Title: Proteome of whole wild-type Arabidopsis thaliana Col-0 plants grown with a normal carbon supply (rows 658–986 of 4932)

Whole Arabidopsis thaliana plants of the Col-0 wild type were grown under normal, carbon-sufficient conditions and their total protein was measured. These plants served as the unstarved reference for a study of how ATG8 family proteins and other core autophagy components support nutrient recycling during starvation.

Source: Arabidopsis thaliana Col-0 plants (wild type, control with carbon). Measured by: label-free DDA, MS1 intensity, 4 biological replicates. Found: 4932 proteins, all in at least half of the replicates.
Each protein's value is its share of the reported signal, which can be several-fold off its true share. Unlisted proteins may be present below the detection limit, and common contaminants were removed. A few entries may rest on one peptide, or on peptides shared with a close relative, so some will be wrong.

658. OXP1 (5-oxoprolinase 1): 0.028%
659. At2g21620 (RESPONSIVE TO DESICCATION 2): 0.028%
660. ACX3 (Acyl-coenzyme A oxidase 3, peroxisomal): 0.028%
661. At1g72550 (Phenylalanine--tRNA ligase beta subunit, cytoplasmic): 0.028%
662. At4g13780 (Methionine--tRNA ligase, cytoplasmic): 0.027%
663. CHLI2 (Magnesium-chelatase subunit ChlI-2, chloroplastic): 0.027%
664. RPL19A (Large ribosomal subunit protein eL19x): 0.027%
665. PSBO1 (Oxygen-evolving enhancer protein 1-1, chloroplastic): 0.027%
666. RFS6 (Probable galactinol--sucrose galactosyltransferase 6): 0.027%
667. At3g15360 (Thioredoxin M4, chloroplastic): 0.027%
668. PAB2 (Polyadenylate-binding protein 2): 0.026%
669. RPS10B (Small ribosomal subunit protein eS10y): 0.026%
670. ARD3 (Acireductone dioxygenase 3): 0.026%
671. PHB3 (Prohibitin-3, mitochondrial): 0.026%
672. IAR4 (Pyruvate dehydrogenase E1 component subunit alpha-2, mitochondrial): 0.026%
673. At2g21870 (Probable ATP synthase 24 kDa subunit, mitochondrial): 0.026%
674. PMDH1 (Malate dehydrogenase 1, peroxisomal): 0.026%
675. RPS17 (Small ribosomal subunit protein uS17c): 0.026%
676. RPL10 (Large ribosomal subunit protein uL10c): 0.026%
677. APP1 (Aminopeptidase P1): 0.026%
678. EMB1144 (Chorismate synthase, chloroplastic): 0.026%
679. At5g05010 (Coatomer subunit delta): 0.026%
680. RABD2C (Ras-related protein RABD2c): 0.026%
681. RPP1C (Large ribosomal subunit protein P1y): 0.026%
682. TIF3C1 (Eukaryotic translation initiation factor 3 subunit C): 0.026%
683. At5g08300 (Succinate--CoA ligase [ADP-forming] subunit alpha-1, mitochondrial): 0.026%
684. At4g38220 (aquaporin interactor): 0.026%
685. FAP1 (Fatty-acid-binding protein 1): 0.026%
686. CYP19-3 (Peptidyl-prolyl cis-trans isomerase CYP19-3): 0.026%
687. ALS (Acetolactate synthase, chloroplastic): 0.026%
688. RPS20 (Small ribosomal subunit protein bS20c): 0.026%
689. VDAC1 (Mitochondrial outer membrane protein porin 1): 0.026%
690. rpl2-A (Large ribosomal subunit protein uL2cz/uL2cy): 0.025%
691. VIK (Serine/threonine-protein kinase VIK): 0.025%
692. G6PD6 (Glucose-6-phosphate 1-dehydrogenase 6, cytoplasmic): 0.025%
693. ENODL2 (Early nodulin-like protein 2): 0.025%
694. RPL24 (Large ribosomal subunit protein uL24c): 0.025%
695. TUBB6 (Tubulin beta-6 chain): 0.025%
696. ATPC (ATP synthase subunit gamma, mitochondrial): 0.025%
697. PP2AA2 (Serine/threonine-protein phosphatase 2A 65 kDa regulatory subunit A beta isoform): 0.025%
698. DHAR3 (Glutathione S-transferase DHAR3, chloroplastic): 0.025%
699. MAM3 (Methylthioalkylmalate synthase 3, chloroplastic): 0.025%
700. GAL1 (Galactokinase): 0.025%
701. RPS12A (Small ribosomal subunit protein eS12z): 0.025%
702. AT5G26260.1: 0.025%
703. TUBB5 (Tubulin beta-5 chain): 0.025%
704. At1g13930 (Nodulin-related protein 2): 0.025%
705. GSTZ1 (Glutathione S-transferase Z1): 0.025%
706. GDH3 (Glycine cleavage system H protein 3, mitochondrial): 0.025%
707. MUR1 (GDP-mannose 4,6 dehydratase 2): 0.025%
708. RPN9A (26S proteasome non-ATPase regulatory subunit 13 homolog A): 0.025%
709. At5g14590 (Isocitrate dehydrogenase [NADP], chloroplastic/mitochondrial): 0.025%
710. AOR (NADPH-dependent alkenal/one oxidoreductase, chloroplastic): 0.025%
711. RPS11C (Small ribosomal subunit protein uS17x): 0.025%
712. OASC (Cysteine synthase, mitochondrial): 0.025%
713. GRF8 (14-3-3-like protein G-BOX factor 14 kappa): 0.024%
714. VEP1 (3-oxo-Delta(4,5)-steroid 5-beta-reductase): 0.024%
715. ADG2 (Glucose-1-phosphate adenylyltransferase large subunit 1, chloroplastic): 0.024%
716. HSP90-6 (Heat shock protein 90-6, mitochondrial): 0.024%
717. TKL-2 (Transketolase-2, chloroplastic): 0.024%
718. At1g63660 (GMP synthase [glutamine-hydrolyzing]): 0.024%
719. GLYK (D-glycerate 3-kinase, chloroplastic): 0.024%
720. GLU2 (Ferredoxin-dependent glutamate synthase 2, chloroplastic): 0.024%
721. At2g40660 (Nucleic acid-binding, OB-fold-like protein): 0.024%
722. PBG1 (Proteasome subunit beta type-4): 0.024%
723. ACO4 (1-aminocyclopropane-1-carboxylate oxidase 4): 0.024%
724. At1g18070 (T10F20.8 protein): 0.024%
725. MSRB2 (Peptide methionine sulfoxide reductase B2, chloroplastic): 0.024%
726. HOP2 (Hsp70-Hsp90 organizing protein 2): 0.024%
727. PIP2-1 (Aquaporin PIP2-1): 0.024%
728. RPL22C (Large ribosomal subunit protein eL22y): 0.024%
729. rpl20 (Large ribosomal subunit protein bL20c): 0.024%
730. AIG2LB (AIG2-like protein B): 0.024%
731. MMT1 (Methionine S-methyltransferase): 0.024%
732. DIM (Delta(24)-sterol reductase): 0.024%
733. rpl16 (Large ribosomal subunit protein uL16c): 0.024%
734. At5g15610 (Uncharacterized protein At5g15610): 0.024%
735. At1g76160 (SKU5 similar 5): 0.024%
736. RAD23D (Ubiquitin receptor RAD23d): 0.023%
737. At5g19440 (NAD-dependent epimerase/dehydratase domain-containing protein): 0.023%
738. At1g70730 (Probable phosphoglucomutase, cytoplasmic 2): 0.023%
739. RPL36A (Large ribosomal subunit protein eL36z): 0.023%
740. At3g58140 (Phenylalanine--tRNA ligase, chloroplastic/mitochondrial): 0.023%
741. At1g27020 (2-oxoadipate dioxygenase/decarboxylase): 0.023%
742. GPX6 (Probable phospholipid hydroperoxide glutathione peroxidase 6, mitochondrial): 0.023%
743. RPL30B (Large ribosomal subunit protein eL30y): 0.023%
744. ABCE2 (ABC transporter E family member 2): 0.023%
745. SAM2 (S-adenosylmethionine synthase 2): 0.023%
746. SDH1-1 (Succinate dehydrogenase [ubiquinone] flavoprotein subunit 1, mitochondrial): 0.023%
747. EMB2360 (Glutathione reductase, chloroplastic): 0.023%
748. PATL1 (Patellin-1): 0.023%
749. PAP26 (Bifunctional purple acid phosphatase 26): 0.022%
750. CYS1 (Cysteine proteinase inhibitor 1): 0.022%
751. RPS7B (Small ribosomal subunit protein eS7y): 0.022%
752. At4g27450 (HYPOXIA RESPONSE UNKNOWN PROTEIN 54): 0.022%
753. CLPR3 (ATP-dependent Clp protease proteolytic subunit-related protein 3, chloroplastic): 0.022%
754. rps11 (Small ribosomal subunit protein uS11c): 0.022%
755. PMDH2 (Malate dehydrogenase 2, peroxisomal): 0.022%
756. At1g56190 (Phosphoglycerate kinase 2, chloroplastic): 0.022%
757. HMGS (Hydroxymethylglutaryl-CoA synthase): 0.022%
758. GRF7 (14-3-3-like protein GF14 nu): 0.022%
759. VLN2 (Villin-2): 0.022%
760. HISN8 (Histidinol dehydrogenase, chloroplastic): 0.022%
761. rps18 (Small ribosomal subunit protein bS18c): 0.022%
762. CNX1 (Calnexin homolog 1): 0.022%
763. TUBB4 (Tubulin beta-4 chain): 0.022%
764. EMB3004 (Bifunctional 3-dehydroquinate dehydratase/shikimate dehydrogenase, chloroplastic): 0.022%
765. At2g32520 (Alpha/beta-Hydrolases superfamily protein): 0.022%
766. DXR (1-deoxy-D-xylulose 5-phosphate reductoisomerase, chloroplastic): 0.022%
767. RPS16-1 (Small ribosomal subunit protein bS16cy): 0.022%
768. CSP41A (Chloroplast stem-loop binding protein of 41 kDa a, chloroplastic): 0.022%
769. SDR4 (Short-chain dehydrogenase reductase 4): 0.022%
770. SOX (Sulfite oxidase): 0.022%
771. AT5G17710.2 (embryo defective 1241, Chloroplast GrpE 1): 0.022%
772. PHS2 (Alpha-glucan phosphorylase 2, cytosolic): 0.022%
773. At4g19880 (Uncharacterized protein At4g19880): 0.022%
774. AT3G61540.1 (prolyl aminopeptidase 2): 0.022%
775. RPL32B (Large ribosomal subunit protein eL32y): 0.022%
776. BIG5 (Brefeldin A-inhibited guanine nucleotide-exchange protein 5): 0.022%
777. At5g13450 (ATP synthase subunit O, mitochondrial): 0.022%
778. SAL1 (3'(2'),5'-bisphosphate nucleotidase 1): 0.022%
779. HEME1 (Uroporphyrinogen decarboxylase 1, chloroplastic): 0.022%
780. At4g10320 (Isoleucine--tRNA ligase, cytoplasmic): 0.022%
781. GSA2 (Glutamate-1-semialdehyde 2,1-aminomutase 2, chloroplastic): 0.021%
782. AER (NADPH-dependent oxidoreductase 2-alkenal reductase): 0.021%
783. RPN8A (26S proteasome non-ATPase regulatory subunit 7 homolog A): 0.021%
784. CSN4 (COP9 signalosome complex subunit 4): 0.021%
785. RRF (Ribosome-recycling factor, chloroplastic): 0.021%
786. psaD1 (Photosystem I reaction center subunit II-1, chloroplastic): 0.021%
787. At1g16350 (Inosine-5'-monophosphate dehydrogenase 2): 0.021%
788. At5g08530 (NADH dehydrogenase [ubiquinone] flavoprotein 1, mitochondrial): 0.021%
789. E1-BETA-2 (Pyruvate dehydrogenase E1 component subunit beta-3, chloroplastic): 0.021%
790. PPA1 (Soluble inorganic pyrophosphatase 1): 0.021%
791. PME3 (Pectinesterase/pectinesterase inhibitor 3): 0.021%
792. OTC (Ornithine transcarbamylase, chloroplastic): 0.021%
793. TUBB7 (Tubulin beta-7 chain): 0.021%
794. TIM (Triosephosphate isomerase, chloroplastic): 0.021%
795. RABG3F (Ras-related protein RABG3f): 0.021%
796. RPL24B (Large ribosomal subunit protein eL24y): 0.021%
797. NAD-ME1 (NAD-dependent malic enzyme 1, mitochondrial): 0.021%
798. AT1G74910.2 (KONJAC 1): 0.021%
799. RPS3C (Small ribosomal subunit protein uS3x): 0.021%
800. PNP1 (Polyribonucleotide nucleotidyltransferase 1, chloroplastic): 0.021%
801. ATP1 (Probable pterin-4-alpha-carbinolamine dehydratase, chloroplastic): 0.021%
802. rps19 (Small ribosomal subunit protein uS19c): 0.021%
803. FLA8 (Fasciclin-like arabinogalactan protein 8): 0.021%
804. PBE1 (Proteasome subunit beta type-5-A): 0.021%
805. MDAR3 (Monodehydroascorbate reductase 3): 0.021%
806. ANN2 (Annexin D2): 0.021%
807. NRPB1 (DNA-directed RNA polymerase II subunit RPB1): 0.021%
808. ACLA-1 (ATP-citrate synthase alpha chain protein 1): 0.02%
809. GSTF6 (Glutathione S-transferase F6): 0.02%
810. PCNA (Proliferating cellular nuclear antigen 1): 0.02%
811. AT1G15140.1 (FERREDOXIN-NADP(+) OXIDOREDUCTASE -LIKE): 0.02%
812. APX3 (L-ascorbate peroxidase 3): 0.02%
813. AT3G53990.1 (Universal stress protein): 0.02%
814. DDI1 (Protein DNA-DAMAGE INDUCIBLE 1): 0.02%
815. ASN1 (Asparagine synthetase [glutamine-hydrolyzing] 1): 0.02%
816. RPS14B (Small ribosomal subunit protein uS11y): 0.02%
817. At2g44050 (6,7-dimethyl-8-ribityllumazine synthase, chloroplastic): 0.02%
818. AKHSDH2 (Bifunctional aspartokinase/homoserine dehydrogenase 2, chloroplastic): 0.02%
819. At3g11400 (eukaryotic translation initiation factor 3G1): 0.02%
820. DPE2 (4-alpha-glucanotransferase DPE2): 0.02%
821. F3H (Naringenin,2-oxoglutarate 3-dioxygenase): 0.02%
822. AT5G56350.1: 0.02%
823. At1g04420 (Aldo/keto reducatase family protein): 0.02%
824. AHB2 (Anaerobic nitrite reductase AHB2): 0.02%
825. TIF4A-3 (Eukaryotic initiation factor 4A-3): 0.02%
826. RPL27 (Large ribosomal subunit protein bL27c): 0.02%
827. TSA1 (Tryptophan synthase alpha chain, chloroplastic): 0.02%
828. REC2 (Protein REDUCED CHLOROPLAST COVERAGE 2): 0.02%
829. TIP1-2 (Aquaporin TIP1-2): 0.02%
830. CBR2 (NADH-cytochrome b5 reductase-like protein): 0.02%
831. RPL21 (Large ribosomal subunit protein bL21c): 0.02%
832. RGP5 (Probable UDP-arabinopyranose mutase 5): 0.02%
833. GDI2 (Guanosine nucleotide diphosphate dissociation inhibitor 2): 0.02%
834. EMB1796 (Pentatricopeptide repeat-containing protein At3g49240, mitochondrial): 0.02%
835. JAL22 (Jacalin-related lectin 22): 0.02%
836. SOT16 (Cytosolic sulfotransferase 16): 0.02%
837. TIF3D1 (Eukaryotic translation initiation factor 3 subunit D): 0.019%
838. ISPH (4-hydroxy-3-methylbut-2-enyl diphosphate reductase, chloroplastic): 0.019%
839. SUVH9 (Histone-lysine N-methyltransferase family member SUVH9): 0.019%
840. THRRS (Threonine--tRNA ligase, mitochondrial 1): 0.019%
841. TPLATE (Protein TPLATE): 0.019%
842. RPE (Ribulose-5-phosphate-3-epimerase, chloroplastic): 0.019%
843. CP12-1 (Calvin cycle protein CP12-1, chloroplastic): 0.019%
844. At5g44720 ((thale cress) hypothetical protein): 0.019%
845. NMT2 (Phosphoethanolamine N-methyltransferase 2): 0.019%
846. At1g30630 (Coatomer subunit epsilon-1): 0.019%
847. HEL (Hevein-like preproprotein): 0.019%
848. PFK5 (ATP-dependent 6-phosphofructokinase 5, chloroplastic): 0.019%
849. SAR1A (Small COPII coat GTPase SAR1A): 0.019%
850. DHS2 (Phospho-2-dehydro-3-deoxyheptonate aldolase 2, chloroplastic): 0.019%
851. TPL (Protein TOPLESS): 0.019%
852. BTF3 (Basic transcription factor 3): 0.019%
853. HISN1B (ATP phosphoribosyltransferase 2, chloroplastic): 0.019%
854. LHCA3 (Photosystem I chlorophyll a/b-binding protein 3-1, chloroplastic): 0.019%
855. AT5G36210.1: 0.019%
856. CYTB5-E (Cytochrome b5 isoform E): 0.019%
857. AMC4 (Metacaspase-4): 0.019%
858. accD (Acetyl-coenzyme A carboxylase carboxyl transferase subunit beta, chloroplastic): 0.019%
859. GWD1 (Alpha-glucan water dikinase 1, chloroplastic): 0.019%
860. XK2 (Xylulose kinase 2): 0.018%
861. At5g48480 (Uncharacterized protein At5g48480): 0.018%
862. KAB1 (Probable voltage-gated potassium channel subunit beta): 0.018%
863. SSU2 (3-isopropylmalate dehydratase small subunit 2): 0.018%
864. AIG2B (Protein AIG2 B): 0.018%
865. PER45 (Peroxidase 45): 0.018%
866. At2g20360 (NADH dehydrogenase [ubiquinone] 1 alpha subcomplex subunit 9, mitochondrial): 0.018%
867. CLPB3 (Chaperone protein ClpB3, chloroplastic): 0.018%
868. HINT1 (Adenylylsulfatase HINT1): 0.018%
869. At4g33760 (Aspartate--tRNA ligase, chloroplastic/mitochondrial): 0.018%
870. VDAC2 (Mitochondrial outer membrane protein porin 2): 0.018%
871. UGD2 (UDP-glucose 6-dehydrogenase 2): 0.018%
872. BFRUCT4 (Acid beta-fructofuranosidase 4, vacuolar): 0.018%
873. PBC1 (Proteasome subunit beta type-3-A): 0.018%
874. RPL31 (Large ribosomal subunit protein bL31c): 0.018%
875. SKU5 (Monocopper oxidase-like protein SKU5): 0.018%
876. ACC1 (Acetyl-CoA carboxylase 1): 0.018%
877. AGT2 (Alanine--glyoxylate aminotransferase 2 homolog 1, mitochondrial): 0.018%
878. KPNB1 (Importin subunit beta-1): 0.018%
879. FER3 (Ferritin-3, chloroplastic): 0.018%
880. KTI4 (Kunitz trypsin inhibitor 4): 0.018%
881. At2g37690 (phosphoribosylaminoimidazole carboxylase): 0.018%
882. At5g47190 (Large ribosomal subunit protein bL19cy): 0.018%
883. CAM7 (Calmodulin-7): 0.018%
884. At1g67280 (Probable lactoylglutathione lyase, chloroplastic): 0.018%
885. At3g12260 (NADH dehydrogenase [ubiquinone] 1 alpha subcomplex subunit 6): 0.018%
886. psbB (Photosystem II CP47 reaction center protein): 0.018%
887. AT5G60160.1 (M18 aspartyl aminopeptidase2): 0.018%
888. ACP4 (Acyl carrier protein 4, chloroplastic): 0.018%
889. MLP43 (MLP-like protein 43): 0.018%
890. JAL9 (Jacalin-related lectin 9): 0.018%
891. NAP1;1 (Nucleosome assembly protein 1;1): 0.018%
892. RGGB (RGG repeats nuclear RNA binding protein B): 0.018%
893. ATPD (ATP synthase subunit delta, chloroplastic): 0.018%
894. UBC36 (Ubiquitin-conjugating enzyme E2 36): 0.018%
895. FPS2 (Farnesyl pyrophosphate synthase 2): 0.018%
896. SPS1 (Sucrose-phosphate synthase 1): 0.018%
897. At1g07750 (AT1G07750 protein): 0.017%
898. At1g60420 (Probable nucleoredoxin 1): 0.017%
899. CLPR2 (ATP-dependent Clp protease proteolytic subunit-related protein 2, chloroplastic): 0.017%
900. At1g62780 (Dimethylallyl, adenosine tRNA methylthiotransferase): 0.017%
901. AT5G25757.1: 0.017%
902. CXE12 (Probable carboxylesterase 12): 0.017%
903. At1g68590 (Small ribosomal subunit protein cS23z): 0.017%
904. FER1 (Ferritin-1, chloroplastic): 0.017%
905. UGT74B1 (UDP-glycosyltransferase 74B1): 0.017%
906. RPS25B (Small ribosomal subunit protein eS25y): 0.017%
907. FLA2 (Fasciclin-like arabinogalactan protein 2): 0.017%
908. VLN4 (Villin-4): 0.017%
909. RPS6A (Small ribosomal subunit protein eS6z): 0.017%
910. At2g10940 (At2g10940/F15K19.1): 0.017%
911. CLPT2 (ATP-dependent Clp protease ATP-binding subunit CLPT2, chloroplastic): 0.017%
912. ALDH5F1 (Succinate-semialdehyde dehydrogenase, mitochondrial): 0.017%
913. At1g80480 (plastid transcriptionally active 17): 0.017%
914. AT5G41970.1: 0.017%
915. CAS (Exportin-2): 0.017%
916. EMB1467 (NADH dehydrogenase [ubiquinone] iron-sulfur protein 1, mitochondrial): 0.017%
917. PATL2 (Patellin-2): 0.017%
918. LACS4 (Long chain acyl-CoA synthetase 4): 0.017%
919. DHAR2 (Glutathione S-transferase DHAR2): 0.017%
920. RH53 (DEAD-box ATP-dependent RNA helicase 53, mitochondrial): 0.017%
921. PYR4 (Dihydroorotase, mitochondrial): 0.017%
922. LAP2 (Leucine aminopeptidase 2, chloroplastic): 0.017%
923. HCF136 (Photosystem II stability/assembly factor HCF136, chloroplastic): 0.017%
924. At4g28440 (Uncharacterized protein At4g28440): 0.017%
925. At3g53180 (nodulin/glutamine synthase-like protein): 0.017%
926. rps15 (Small ribosomal subunit protein uS15c): 0.017%
927. GSTU13 (Glutathione S-transferase U13): 0.017%
928. CCaP2 (Cytosolic calcium-binding protein 2): 0.017%
929. TIP1-1 (Aquaporin TIP1-1): 0.017%
930. TRN1 (Transportin-1): 0.017%
931. UEV1C (Ubiquitin-conjugating enzyme E2 variant 1C): 0.017%
932. PGL3 (6-phosphogluconolactonase 3, chloroplastic): 0.017%
933. UPP (Uracil phosphoribosyltransferase, chloroplastic): 0.017%
934. At5g46580 (Pentatricopeptide repeat-containing protein At5g46580, chloroplastic): 0.017%
935. PHOS32 (Universal stress protein PHOS32): 0.017%
936. UPL2 (E3 ubiquitin-protein ligase UPL2): 0.017%
937. GAMMACA2 (Gamma carbonic anhydrase 2, mitochondrial): 0.017%
938. RPS27D (Small ribosomal subunit protein eS27w): 0.017%
939. AT5G63620.1 (hexenal response 2): 0.016%
940. At2g45990 (Ribosomal RNA small subunit methyltransferase G): 0.016%
941. At1g50380 (Prolyl endopeptidase): 0.016%
942. At2g27680 (At2g27680/F15K20.22): 0.016%
943. RPL28C (Large ribosomal subunit protein eL28y): 0.016%
944. SAHH2 (Adenosylhomocysteinase 2): 0.016%
945. ALDH10A9 (Aminoaldehyde dehydrogenase ALDH10A9, peroxisomal): 0.016%
946. At3g49470 (Nascent polypeptide-associated complex subunit alpha-like protein 2): 0.016%
947. XPO1 (Protein EXPORTIN 1A): 0.016%
948. VHA-G1 (V-type proton ATPase subunit G1): 0.016%
949. At4g02580 (NADH dehydrogenase [ubiquinone] flavoprotein 2, mitochondrial): 0.016%
950. psbD (Photosystem II D2 protein): 0.016%
951. ABCG36 (ABC transporter G family member 36): 0.016%
952. RPN10 (26S proteasome non-ATPase regulatory subunit 4 homolog): 0.016%
953. AFB2 (Protein AUXIN SIGNALING F-BOX 2): 0.016%
954. FOLD4 (Bifunctional protein FolD 4, chloroplastic): 0.016%
955. AT3G53750.1 (actin 3): 0.016%
956. DAPB1 (4-hydroxy-tetrahydrodipicolinate reductase 1, chloroplastic): 0.016%
957. At5g38830 (Cysteine--tRNA ligase 2, cytoplasmic): 0.016%
958. RPL29 (Large ribosomal subunit protein uL29c): 0.016%
959. At3g08943 (ARM repeat superfamily protein): 0.016%
960. AT1G56050.1: 0.016%
961. DEGP2 (Protease Do-like 2, chloroplastic): 0.016%
962. RPL18 (Large ribosomal subunit protein uL18c): 0.016%
963. ACX4 (Acyl-coenzyme A oxidase 4, peroxisomal): 0.016%
964. At3g05900 (Uncharacterized protein): 0.016%
965. SPDSYN2 (Spermidine synthase 2): 0.016%
966. GRF5 (14-3-3-like protein GF14 upsilon): 0.016%
967. CDSP32 (Thioredoxin-like protein CDSP32, chloroplastic): 0.016%
968. At2g36580 (Pyruvate kinase): 0.016%
969. At3g08030 (Uncharacterized protein At3g08030): 0.016%
970. ESM1 (GDSL esterase/lipase ESM1): 0.016%
971. P67 (Pentatricopeptide repeat-containing protein At4g16390, chloroplastic): 0.016%
972. At3g17020 (AT3g17020/K14A17_14): 0.016%
973. GSTU5 (Glutathione S-transferase U5): 0.016%
974. AKR2B (Ankyrin repeat domain-containing protein 2B): 0.016%
975. NADP-ME4 (NADP-dependent malic enzyme 4, chloroplastic): 0.016%
976. UBP6 (Ubiquitin carboxyl-terminal hydrolase 6): 0.016%
977. CSY3 (Citrate synthase 3, peroxisomal): 0.016%
978. At5g14260 (Uncharacterized protein At5g14260): 0.015%
979. GLB1 (Nitrogen regulatory protein P-II homolog): 0.015%
980. GRXS16 (Bifunctional monothiol glutaredoxin-S16, chloroplastic): 0.015%
981. VHA-H (V-type proton ATPase subunit H): 0.015%
982. At4g13360 (3-hydroxyisobutyryl-CoA hydrolase-like protein 3, mitochondrial): 0.015%
983. PP2A4 (Serine/threonine-protein phosphatase PP2A-4 catalytic subunit): 0.015%
984. At5g13030 (SELENOPROTEIN O): 0.015%
985. LHCB4.1 (Chlorophyll a-b binding protein CP29.1, chloroplastic): 0.015%
986. SPP2 (Probable sucrose-phosphatase 2): 0.015%